DnaJ (Hsp40) homolog, subfamily A, member 3B (dnaja3b) in Danio rerio

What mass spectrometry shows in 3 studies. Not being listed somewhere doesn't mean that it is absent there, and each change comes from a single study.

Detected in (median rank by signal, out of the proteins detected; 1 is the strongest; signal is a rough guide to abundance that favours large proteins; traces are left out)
sperm; no. 1500 of 4700 (1 study)
ventricle; no. 2800 of 5000 (1 study)
PAC2 cells; no. 3600 of 6400 (1 study)

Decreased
day 28 (late stationary phase) vs day 4 (early exponential phase) — zebrafish PAC2 embryonic cell line cultured cells — 2.9× (n=3)